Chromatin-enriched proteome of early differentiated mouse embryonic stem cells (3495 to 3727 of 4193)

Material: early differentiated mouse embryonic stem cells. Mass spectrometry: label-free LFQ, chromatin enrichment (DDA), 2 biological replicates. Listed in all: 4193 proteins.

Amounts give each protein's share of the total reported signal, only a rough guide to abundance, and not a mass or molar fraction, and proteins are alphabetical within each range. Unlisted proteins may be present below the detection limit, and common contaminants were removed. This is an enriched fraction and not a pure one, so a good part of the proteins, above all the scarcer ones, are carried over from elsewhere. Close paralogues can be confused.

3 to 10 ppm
gene	protein_name
2410004B18Rik	UPF0690 protein C1orf52 homolog
4930522L14Rik	RIKEN cDNA 4930522L14 gene
Aar2	Protein AAR2 homolog
Abhd14b	Putative protein-lysine deacylase ABHD14B
Abi1	Abl interactor 1
Acat1	Acetyl-CoA acetyltransferase, mitochondrial
Acot7	Cytosolic acyl coenzyme A thioester hydrolase
Acsl4	Long-chain-fatty-acid--CoA ligase 4
Actr6	Actin-related protein 6
Adamtsl1	ADAMTS-like protein 1
Adprs	ADP-ribosylhydrolase ARH3
Agfg2	Arf-GAP domain and FG repeat-containing protein 2
Aggf1	Angiogenic factor with G patch and FHA domains 1
Aifm1	Apoptosis-inducing factor 1, mitochondrial
Aldh3a2	Aldehyde dehydrogenase family 3 member A2
Ankrd28	Serine/threonine-protein phosphatase 6 regulatory ankyrin repeat subunit A
Anks1a	Ankyrin repeat and SAM domain-containing protein 1A
Aptx	Aprataxin
Arhgap17	Rho GTPase-activating protein 17
Arhgef17	Rho guanine nucleotide exchange factor 17
Arhgef25	Rho guanine nucleotide exchange factor 25
Arhgef40	Rho guanine nucleotide exchange factor 40
Arnt2	Aryl hydrocarbon receptor nuclear translocator 2
Atl2	Atlastin-2
Atp13a1	Endoplasmic reticulum transmembrane helix translocase
Atxn1l	Ataxin-1-like
Atxn3	Ataxin-3
Bcas3	BCAS3 microtubule associated cell migration factor
Bcat1	Branched-chain-amino-acid aminotransferase, cytosolic
Bcat2	Branched-chain-amino-acid aminotransferase, mitochondrial
Bckdha	2-oxoisovalerate dehydrogenase subunit alpha, mitochondrial
Bri3bp	BRI3-binding protein
Ca2	Carbonic anhydrase 2
Cbx6	Chromobox protein homolog 6
Ccdc71	Coiled-coil domain-containing protein 71
Ccdc71l	Coiled-coil domain containing 71 like
Ccdc9	Coiled-coil domain-containing protein 9
Ccdc93	Coiled-coil domain-containing protein 93
Ccnb2	G2/mitotic-specific cyclin-B2
Ccnd3	G1/S-specific cyclin-D3
Cdh1	Cadherin-1
Cds2	Phosphatidate cytidylyltransferase 2
Cenpe	Centromere-associated protein E
Cenpo	Centromere protein O
Cenpp	Centromere protein P
Cep63	Centrosomal protein of 63 kDa
Cep68	Centrosomal protein of 68 kDa
Cfap418	Cilia- and flagella-associated protein 418
Cltb	Clathrin light chain B
Cnot3	CCR4-NOT transcription complex subunit 3
Col26a1	Collagen alpha-1(XXVI) chain
Col6a1	Collagen alpha-1(VI) chain
Cox4i1	Cytochrome c oxidase subunit 4 isoform 1, mitochondrial
Ctps2	CTP synthase 2
Cttnbp2nl	CTTNBP2 N-terminal-like protein
Ctu2	Cytoplasmic tRNA 2-thiolation protein 2
Cxadr	Coxsackievirus and adenovirus receptor homolog
Cyp20a1	Cytochrome P450 20A1
Dad1	Dolichyl-diphosphooligosaccharide--protein glycosyltransferase subunit DAD1
Dapk3	Death-associated protein kinase 3
Dcun1d4	DCN1-like protein 4
Ddx59	Probable ATP-dependent RNA helicase DDX59
Dennd2b	DENN domain-containing protein 2B
Denr	Density-regulated protein
Des	Desmin
Dhcr24	Delta(24)-sterol reductase
Dhrs1	Dehydrogenase/reductase SDR family member 1
Dicer1	Endoribonuclease Dicer
Dmd	Dystrophin
Dnajb12	DnaJ homolog subfamily B member 12
Dnajc11	DnaJ homolog subfamily C member 11
Dnajc24	DnaJ homolog subfamily C member 24
Dpm1	Dolichol-phosphate mannosyltransferase subunit 1
Dr1	Protein Dr1
Echs1	Enoyl-CoA hydratase, mitochondrial
Efhd2	EF-hand domain-containing protein D2
Efl1	Elongation factor-like GTPase 1
Ehbp1	EH domain-binding protein 1
Eif2b1	Translation initiation factor eIF2B subunit alpha
Eif2s3y	Eukaryotic translation initiation factor 2 subunit 3, Y-linked
Eif4enif1	Eukaryotic translation initiation factor 4E transporter
Ergic1	Endoplasmic reticulum-Golgi intermediate compartment protein 1
Ero1a	ERO1-like protein alpha
Esrp1	Epithelial splicing regulatory protein 1
Fads1	Acyl-CoA (8-3)-desaturase
Fat1	FAT atypical cadherin 1
Fbxw8	F-box/WD repeat-containing protein 8
Fkbp9	Peptidyl-prolyl cis-trans isomerase FKBP9
Flad1	FAD synthase
Fnbp1l	Formin-binding protein 1-like
Foxj3	Forkhead box protein J3
Gabpb1	GA-binding protein subunit beta-1
Gbe1	1,4-alpha-glucan-branching enzyme
Gbp1	Guanylate-binding protein 1
Gbp2	Guanylate-binding protein 2
Gcat	2-amino-3-ketobutyrate coenzyme A ligase, mitochondrial
Glmn	Glomulin
Gltp	Glycolipid transfer protein
Gmppb	Mannose-1-phosphate guanylyltransferase catalytic subunit beta
Golim4	Golgi integral membrane protein 4
Gpatch2	G patch domain-containing protein 2
Gpc4	Glypican-4
Gpd1l	Glycerol-3-phosphate dehydrogenase 1-like protein
Grhl2	Grainyhead-like protein 2 homolog
Gtf2h3	General transcription factor IIH subunit 3
Hrob	Homologous recombination OB-fold protein
Hsd17b7	3-keto-steroid reductase/17-beta-hydroxysteroid dehydrogenase 7
Ift140	Intraflagellar transport protein 140 homolog
Igfbp2	Insulin-like growth factor-binding protein 2
Ints15	Integrator complex subunit 15
Itpk1	Inositol-tetrakisphosphate 1-kinase
Itsn2	Intersectin-2
Kat2a	Histone acetyltransferase KAT2A
Katna1	Katanin p60 ATPase-containing subunit A1
Klf12	Krueppel-like factor 12
Klf3	Krueppel-like factor 3
Leng1	Leukocyte receptor cluster member 1 homolog
Letm1	Mitochondrial proton/calcium exchanger protein
Llgl1	Lethal(2) giant larvae protein homolog 1
Llgl2	LLGL scribble cell polarity complex component 2
Lsg1	Large subunit GTPase 1 homolog
Lsm6	U6 snRNA-associated Sm-like protein LSm6
Ltbp1	Latent-transforming growth factor beta-binding protein 1
Map1a	Microtubule-associated protein 1A
Marchf5	E3 ubiquitin-protein ligase MARCHF5
Mcts1	Malignant T-cell-amplified sequence 1
Med19	Mediator of RNA polymerase II transcription subunit 19
Med6	Mediator of RNA polymerase II transcription subunit 6
Mis18a	Protein Mis18-alpha
Mogs	Mannosyl-oligosaccharide glucosidase
Mpp1	55 kDa erythrocyte membrane protein
Msantd3	Myb/SANT-like DNA-binding domain-containing protein 3
Mtr	Methionine synthase
N4bp2l2	NEDD4-binding protein 2-like 2
Nde1	Nuclear distribution protein nudE homolog 1
Necap1	Adaptin ear-binding coat-associated protein 1
Nf1	Neurofibromin
Nfic	Nuclear factor 1 C-type
Nfkb2	Nuclear factor NF-kappa-B p100 subunit
Nfyc	Nuclear transcription factor Y subunit gamma
Nkapd1	NKAP domain containing 1
Nol4l	Nucleolar protein 4-like
Nqo1	NAD(P)H dehydrogenase [quinone] 1
Nr5a2	Nuclear receptor subfamily 5 group A member 2
Nt5c2	Cytosolic purine 5'-nucleotidase
Nuf2	Kinetochore protein Nuf2
Pals1	Protein PALS1
Pc	Pyruvate carboxylase, mitochondrial
Pck2	Phosphoenolpyruvate carboxykinase [GTP], mitochondrial
Pcyox1	Prenylcysteine oxidase 1
Pde5a	cGMP-specific 3',5'-cyclic phosphodiesterase
Pdlim2	PDZ and LIM domain protein 2
Phf11	PHD finger protein 11
Plcb3	1-phosphatidylinositol 4,5-bisphosphate phosphodiesterase beta-3
Plekha1	Pleckstrin homology domain-containing family A member 1
Plekhg2	Pleckstrin homology domain-containing family G member 2
Plod3	Multifunctional procollagen lysine hydroxylase and glycosyltransferase LH3
Ppp5c	Serine/threonine-protein phosphatase 5
Prdm5	PR domain zinc finger protein 5
Prrx1	Homeobox domain-containing protein
Pum2	Pumilio homolog 2
Pus7l	Pseudouridylate synthase PUS7L
Qtrt1	Queuine tRNA-ribosyltransferase catalytic subunit 1
Rab31/Rab22a	Ras-related protein Rab-31
Rab35	Ras-related protein Rab-35
Rnaseh2c	Ribonuclease H2 subunit C
Rnf214	RING finger protein 214
Rpap3	RNA polymerase II-associated protein 3
S100a6	Protein S100-A6
Scd2/Scd3	Stearoyl-CoA desaturase 2
Selenbp2/Selenbp1	Selenium-binding protein 2
Sfrp1	Secreted frizzled-related protein 1
Sh3bp4	SH3 domain-binding protein 4
Sh3glb1	Endophilin-B1
Shoc2	Leucine-rich repeat protein SHOC-2
Shroom3	Protein Shroom3
Sirt6	NAD-dependent protein deacylase sirtuin-6
Sirt7	NAD-dependent protein deacetylase sirtuin-7
Six4	Homeobox protein SIX4
Slc25a11	Mitochondrial 2-oxoglutarate/malate carrier protein
Smad1/Smad5	Mothers against decapentaplegic homolog 1
Smn1	Survival motor neuron protein
Smtnl2	Smoothelin-like protein 2
Snrnp48	U11/U12 small nuclear ribonucleoprotein 48 kDa protein
Snx6	Sorting nexin-6
Sorbs2	Sorbin and SH3 domain-containing protein 2
Spats2	Spermatogenesis-associated serine-rich protein 2
Srek1ip1	Protein SREK1IP1
Ssbp1	Single-stranded DNA-binding protein, mitochondrial
Ssc5d	Soluble scavenger receptor cysteine-rich domain-containing protein SSC5D
Stat5b/Stat5a	Signal transducer and activator of transcription 5B
Stk35	Serine/threonine-protein kinase 35
Stra8	Stimulated by retinoic acid gene 8 protein
Svep1	Sushi, von Willebrand factor type A, EGF and pentraxin domain-containing protein 1
Tcstv3	2 cell stage variable group member 3
Tdrp	Testis development-related protein
Thada	tRNA (32-2'-O)-methyltransferase regulator THADA
Timm44	Mitochondrial import inner membrane translocase subunit TIM44
Tm9sf3	Transmembrane 9 superfamily member 3
Tmtc3	Protein O-mannosyl-transferase TMTC3
Top3a	DNA topoisomerase 3-alpha
Tpd52l2	Tumor protein D54
Trappc3	Trafficking protein particle complex subunit 3
Tsnax	Translin-associated protein X
Tulp3	Tubby-related protein 3
Ubxn6	UBX domain-containing protein 6
Unk	RING finger protein unkempt homolog
Uqcrc1	Cytochrome b-c1 complex subunit 1, mitochondrial
Use1	Vesicle transport protein USE1
Vps4a	Vacuolar protein sorting-associated protein 4A
Vps53	Vacuolar protein sorting-associated protein 53 homolog
Washc2	WASH complex subunit 2
Washc4	WASH complex subunit 4
Wdr83	WD repeat domain-containing protein 83
Ythdf2	YTH domain-containing family protein 2
Zbtb14	Zinc finger and BTB domain-containing protein 14
Zbtb20	Zinc finger and BTB domain-containing protein 20
Zc3hav1	Zinc finger CCCH-type antiviral protein 1
Zc4h2	Zinc finger C4H2 domain-containing protein
Zfand1	AN1-type zinc finger protein 1
Zfp212	Zinc finger protein 212
Zfp933	Zinc finger protein 933
Zfp936	Zinc finger protein 936
Zkscan1	Zinc finger protein with KRAB and SCAN domains 1
Zmym5	Zinc finger MYM-type protein 5
Znf319	Zinc finger protein 319
Znf354c	Zinc finger protein 354C
Znf431	Zinc finger protein 431
Znf511	Zinc finger protein 511
Znf513	Zinc finger protein 513
Znf654	Zinc finger protein 654
Znf740	Zinc finger protein 740
Znrd2	Protein ZNRD2